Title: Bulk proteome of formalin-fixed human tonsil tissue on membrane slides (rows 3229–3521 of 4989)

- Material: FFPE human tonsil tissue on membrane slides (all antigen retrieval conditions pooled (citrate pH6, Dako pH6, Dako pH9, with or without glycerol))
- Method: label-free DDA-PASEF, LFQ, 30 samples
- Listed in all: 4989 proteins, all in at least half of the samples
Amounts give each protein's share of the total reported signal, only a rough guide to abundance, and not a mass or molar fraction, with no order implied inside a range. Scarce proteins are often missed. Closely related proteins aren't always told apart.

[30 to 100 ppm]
symbol	name
ABCB10	ATP-binding cassette sub-family B member 10, mitochondrial
ABCF2	ATP-binding cassette sub-family F member 2
ACOX3	Peroxisomal acyl-coenzyme A oxidase 3
ACSL3	Fatty acid CoA ligase Acsl3
ACY1	Aminoacylase-1
ADISSP	Adipose-secreted signaling protein
ADNP	Activity-dependent neuroprotector homeobox protein
AGT	Angiotensinogen
AHCTF1	Protein ELYS
AP1G1	AP-1 complex subunit gamma-1
AP5Z1	AP-5 complex subunit zeta-1
ARL6IP4	ADP-ribosylation factor-like protein 6-interacting protein 4
ARMC6	Armadillo repeat-containing protein 6
ARMCX3	Armadillo repeat-containing X-linked protein 3
ASAP1	Arf-GAP with SH3 domain, ANK repeat and PH domain-containing protein 1
ASPH	Aspartyl/asparaginyl beta-hydroxylase
ASS1	Argininosuccinate synthase
ATG5	Autophagy protein 5
ATL2	Atlastin-2
BABAM1	BRISC and BRCA1-A complex member 1
BCAP29	B-cell receptor-associated protein 29
BCKDK	Branched-chain alpha-ketoacid dehydrogenase kinase
BCL10	B-cell lymphoma/leukemia 10
BET1	BET1 homolog
BICD2	Protein bicaudal D homolog 2
BLK	Tyrosine-protein kinase Blk
BORCS5	BLOC-1-related complex subunit 5
C1orf174	UPF0688 protein C1orf174
CAMP	Cathelicidin antimicrobial peptide
CAP2	Adenylyl cyclase-associated protein 2
CARM1	Histone-arginine methyltransferase CARM1
CARMIL2	Capping protein, Arp2/3 and myosin-I linker protein 2
CCDC25	Coiled-coil domain-containing protein 25
CCDC86	Coiled-coil domain-containing protein 86
CD163	Scavenger receptor cysteine-rich type 1 protein M130
CDC42BPB	Serine/threonine-protein kinase MRCK beta
CDKN2AIPNL	CDKN2AIP N-terminal-like protein
CEACAM5	Cell adhesion molecule CEACAM5
CFI	Complement factor I
CHMP1B	Charged multivesicular body protein 1b
CHMP2B	Charged multivesicular body protein 2b
CLASP2	CLIP-associating protein 2
CLIP1	CAP-Gly domain-containing linker protein 1
CNTN1	Contactin-1
CRK	Adapter molecule crk
CRNKL1	Crooked neck-like protein 1
CUL2	Cullin-2
CYP27A1	Sterol 26-hydroxylase, mitochondrial
CYP51A1	Lanosterol 14-alpha demethylase
DAB2	Disabled homolog 2
DDX54	ATP-dependent RNA helicase DDX54
DEGS1	Sphingolipid delta(4)-desaturase DES1
DHX30	ATP-dependent RNA helicase DHX30
DICER1	Endoribonuclease Dicer
DLGAP4	Disks large-associated protein 4
DNASE2	Deoxyribonuclease-2-alpha
DOK1	Docking protein 1
DOK2	Docking protein 2
DPP9	Dipeptidyl peptidase 9
DPY30	Protein dpy-30 homolog
DPYSL4	Dihydropyrimidinase-related protein 4
DSG2	Desmoglein-2
DYSF	Dysferlin
ECI2	Enoyl-CoA delta isomerase 2
EGFR	Epidermal growth factor receptor
EHD3	EH domain-containing protein 3
EIF2B2	Translation initiation factor eIF2B subunit beta
ERMP1	Endoplasmic reticulum metallopeptidase 1
ETFDH	Electron transfer flavoprotein-ubiquinone oxidoreductase, mitochondrial
ETS1	Protein C-ets-1
EXOC2	Exocyst complex component 2
EXOSC2	Exosome complex component RRP4
F12	Coagulation factor XII
FAHD2A/FAHD2B	Oxaloacetate tautomerase FAHD2A, mitochondrial
FAM114A2	Protein FAM114A2
FAM136A	Protein FAM136A
FBP1	Fructose-1,6-bisphosphatase 1
FCGRT	IgG receptor FcRn large subunit p51
FCHO1	F-BAR domain only protein 1
FECH	Ferrochelatase, mitochondrial
FKBP10	Peptidyl-prolyl cis-trans isomerase FKBP10
FXR1	RNA-binding protein FXR1
FYTTD1	UAP56-interacting factor
GAPT	Protein GAPT
GET4	Golgi to ER traffic protein 4 homolog
GIMAP5	GTPase IMAP family member 5
GMPR2	GMP reductase 2
GNPNAT1	Glucosamine 6-phosphate N-acetyltransferase
GOLM2	Protein GOLM2
GPKOW	G-patch domain and KOW motifs-containing protein
GPRIN3	G protein-regulated inducer of neurite outgrowth 3
GRAP	GRB2-related adapter protein
GSK3A	Glycogen synthase kinase-3 alpha
GTF3C5	General transcription factor 3C polypeptide 5
H3BN98	40S ribosomal protein S15a
HACD2	Very-long-chain (3R)-3-hydroxyacyl-CoA dehydratase 2
HDAC2	Histone deacetylase 2
HDDC3	Guanosine-3',5'-bis(diphosphate) 3'-pyrophosphohydrolase MESH1
HDGFL3	Hepatoma-derived growth factor-related protein 3
HECTD1	E3 ubiquitin-protein ligase HECTD1
HEXA	Beta-hexosaminidase subunit alpha
HMCN1	Hemicentin-1
HMGCL	Hydroxymethylglutaryl-CoA lyase, mitochondrial
HMGCS1	Hydroxymethylglutaryl-CoA synthase, cytoplasmic
HOOK1	Protein Hook homolog 1
IDH3G	Isocitrate dehydrogenase [NAD] subunit gamma, mitochondrial
IGHV3-15	Immunoglobulin heavy variable 3-15
IMP3	U3 small nucleolar ribonucleoprotein protein IMP3
ISCA2	Iron-sulfur cluster assembly 2 homolog, mitochondrial
ITGA2	Integrin alpha-2
KLC4	Kinesin light chain 4
KMO	Kynurenine 3-monooxygenase
KRT80	Keratin, type II cytoskeletal 80
LAMB3	Laminin subunit beta-3
LEO1	RNA polymerase-associated protein LEO1
LGALS7	Galectin-7
LIPA	Lysosomal acid lipase/cholesteryl ester hydrolase
LMO7	LIM domain only protein 7
LRWD1	Leucine-rich repeat and WD repeat-containing protein 1
LSM6	U6 snRNA-associated Sm-like protein LSm6
MAP2K6	Dual specificity mitogen-activated protein kinase kinase 6
MAPKAPK2	MAP kinase-activated protein kinase 2
MAPRE3	Microtubule-associated protein RP/EB family member 3
MATN2	Matrilin-2
MCMBP	Mini-chromosome maintenance complex-binding protein
MDC1	Mediator of DNA damage checkpoint protein 1
MEPCE	7SK snRNA methylphosphate capping enzyme
METTL13	eEF1A lysine and N-terminal methyltransferase
MIDEAS	Mitotic deacetylase-associated SANT domain protein
MOCS3	Adenylyltransferase and sulfurtransferase MOCS3
MORC3	MORC family CW-type zinc finger protein 3
MOSPD2	Motile sperm domain-containing protein 2
MRPL38	Large ribosomal subunit protein mL38
MRPL43	Large ribosomal subunit protein mL43
MRPS21	Small ribosomal subunit protein bS21m
MRPS5	Small ribosomal subunit protein uS5m
MSH2	DNA mismatch repair protein Msh2
MTHFD1L	Monofunctional C1-tetrahydrofolate synthase, mitochondrial
MVK	Mevalonate kinase
MYCBP2	E3 ubiquitin-protein ligase MYCBP2
MYD88	Myeloid differentiation primary response protein MyD88
NACC1	Nucleus accumbens-associated protein 1
NBN	Nibrin
NCF2	Neutrophil cytosol factor 2
NDC1	Nucleoporin NDC1
NDUFA7	NADH dehydrogenase [ubiquinone] 1 alpha subcomplex subunit 7
NFS1	Cysteine desulfurase
NGDN	Neuroguidin
NGFR	Tumor necrosis factor receptor superfamily member 16
NIBAN3	Protein Niban 3
NIF3L1	NIF3-like protein 1
NIFK	MKI67 FHA domain-interacting nucleolar phosphoprotein
NIP7	60S ribosome subunit biogenesis protein NIP7 homolog
NMI	N-myc-interactor
NOL6	Nucleolar protein 6
NOP9	Nucleolar protein 9
NPEPL1	Probable aminopeptidase NPEPL1
NPTN	Neuroplastin
NSMAF	Protein FAN
NUBP2	Cytosolic Fe-S cluster assembly factor NUBP2
NUDCD1	NudC domain-containing protein 1
NUDT4	Diphosphoinositol polyphosphate phosphohydrolase 2
NUMB	Protein numb homolog
NUP58	Nucleoporin p58/p45
OARD1	ADP-ribose glycohydrolase OARD1
OS9	Protein OS-9
OSBPL3	Oxysterol-binding protein-related protein 3
OTUD6B	Deubiquitinase OTUD6B
PAIP1	Polyadenylate-binding protein-interacting protein 1
PARG	Poly(ADP-ribose) glycohydrolase
PARP10	Protein mono-ADP-ribosyltransferase PARP10
PCCA	Propionyl-CoA carboxylase alpha chain, mitochondrial
PCOLCE	Procollagen C-endopeptidase enhancer 1
PCYT2	Ethanolamine-phosphate cytidylyltransferase
PEX14	Peroxisomal membrane protein PEX14
PFN2	Profilin-2
PGM3	Phosphoacetylglucosamine mutase
PHF3	PHD finger protein 3
PIK3C2B	Phosphatidylinositol 4-phosphate 3-kinase C2 domain-containing subunit beta
PIP4K2B	Phosphatidylinositol 5-phosphate 4-kinase type-2 beta
PITHD1	PITH domain-containing protein 1
PLD3	5'-3' exonuclease PLD3
PLGRKT	Plasminogen receptor (KT)
PLSCR1	Phospholipid scramblase 1
PNPLA6	Patatin-like phospholipase domain-containing protein 6
POFUT1	GDP-fucose protein O-fucosyltransferase 1
POLR1C	DNA-directed RNA polymerases I and III subunit RPAC1
POLR2C	DNA-directed RNA polymerase II subunit RPB3
PPCS	Phosphopantothenate--cysteine ligase
PPP1R10	Serine/threonine-protein phosphatase 1 regulatory subunit 10
PPP1R16B	Protein phosphatase 1 regulatory inhibitor subunit 16B
PPP4R3A	Serine/threonine-protein phosphatase 4 regulatory subunit 3A
PPP6C	Serine/threonine-protein phosphatase 6 catalytic subunit
PTPRA	Receptor-type tyrosine-protein phosphatase alpha
PXK	PX domain-containing protein kinase-like protein
PYCR3	Pyrroline-5-carboxylate reductase 3
PYGM	Glycogen phosphorylase, muscle form
PYHIN1	Pyrin and HIN domain-containing protein 1
QRICH1	Transcriptional regulator QRICH1
RAB25	Ras-related protein Rab-25
RAB32	Ras-related protein Rab-32
RABL6	Rab-like protein 6
RANBP9	Ran-binding protein 9
RBM15	RNA-binding protein 15
RBM38/RBM24	RNA-binding protein 38
RBM5	RNA-binding protein 5
RGPD3/RGPD4	RanBP2-like and GRIP domain-containing protein 3
RGS14	Regulator of G-protein signaling 14
RNASEH2C	Ribonuclease H2 subunit C
RNF114	E3 ubiquitin-protein ligase RNF114
RPL7L1	Ribosomal protein uL30-like
RRM2	Ribonucleoside-diphosphate reductase subunit M2
RRP8	Ribosomal RNA-processing protein 8
RTN3	Reticulon-3
RUNX1	Runt-related transcription factor 1
SARG	Specifically androgen-regulated gene protein
SBDS	Ribosome maturation protein SBDS
SCAF8	SR-related and CTD-associated factor 8
SCAMP1	Secretory carrier-associated membrane protein 1
SDAD1	Protein SDA1 homolog
SEC62	Translocation protein SEC62
SFSWAP	Splicing factor, suppressor of white-apricot homolog
SFXN2	Sideroflexin-2
SKIC2	Superkiller complex protein 2
SKIC3	Superkiller complex protein 3
SLC25A4	ADP/ATP translocase 1
SLC27A3	Long-chain fatty acid transport protein 3
SLC4A1AP	Kanadaptin
SMC4	Structural maintenance of chromosomes protein 4
SMC5	Structural maintenance of chromosomes protein 5
SNAP29	Synaptosomal-associated protein 29
SNF8	Vacuolar-sorting protein SNF8
SNX27	Sorting nexin-27
SNX29	Sorting nexin-29
SOAT1	Sterol O-acyltransferase 1
SPAG7	Sperm-associated antigen 7
SPG21	Maspardin
SPR	Sepiapterin reductase
SSH3	Protein phosphatase Slingshot homolog 3
STARD10	START domain-containing protein 10
STAT2	Signal transducer and activator of transcription 2
STRN3	Striatin-3
STX16	Syntaxin-16
SULT2B1	Sulfotransferase 2B1
SURF4	Surfeit locus protein 4
TBC1D10A	TBC1 domain family member 10A
TBC1D22A	TBC1 domain family member 22A
TEX10	Testis-expressed protein 10
TFCP2	Alpha-globin transcription factor CP2
TGOLN2	Trans-Golgi network integral membrane protein 2
THOC2	THO complex subunit 2
THOC3	THO complex subunit 3
THOC5	THO complex subunit 5
TMED8	Protein TMED8
TMEM192	Transmembrane protein 192
TMEM263	Transmembrane protein 263
TMX4	Thioredoxin-related transmembrane protein 4
TNFAIP8L2	Tumor necrosis factor alpha-induced protein 8-like protein 2
TNPO3	Transportin-3
TOX4/TOX3	TOX high mobility group box family member 4
TPMT	Thiopurine S-methyltransferase
TRBV28/TRBC2	T cell receptor beta variable 28
TREX1	Three-prime repair exonuclease 1
TRIM22	E3 ubiquitin-protein ligase TRIM22
TRIM38	E3 ubiquitin-protein ligase TRIM38
TTC1	Tetratricopeptide repeat protein 1
TTC9	Tetratricopeptide repeat protein 9A
TTC9C	Tetratricopeptide repeat protein 9C
TXLNG	Gamma-taxilin
TXNRD2	Thioredoxin reductase 2, mitochondrial
UBAP1	Ubiquitin-associated protein 1
UCHL1	Ubiquitin carboxyl-terminal hydrolase isozyme L1
UHRF1	E3 ubiquitin-protein ligase UHRF1
USE1	Vesicle transport protein USE1
USP47	Ubiquitin carboxyl-terminal hydrolase 47
UTP15	U3 small nucleolar RNA-associated protein 15 homolog
UTP3	Something about silencing protein 10
VAMP5	Vesicle-associated membrane protein 5
VEZF1	Vascular endothelial zinc finger 1
VPS28	Vacuolar protein sorting-associated protein 28 homolog
VPS45	Vacuolar protein sorting-associated protein 45
VPS52	Vacuolar protein sorting-associated protein 52 homolog
VRK3	Serine/threonine-protein kinase VRK3
VSIR	V-type immunoglobulin domain-containing suppressor of T-cell activation
WASH3P/WASH2P/WASHC1	Putative WAS protein family homolog 3
WASHC4	WASH complex subunit 4
WDR33	pre-mRNA 3' end processing protein WDR33
WDR37	WD repeat-containing protein 37
XPC	DNA repair protein complementing XP-C cells
XRN1	5'-3' exoribonuclease 1
ZNF638	Zinc finger protein 638
ZNRD2	Protein ZNRD2
ZZEF1	Zinc finger ZZ-type and EF-hand domain-containing protein 1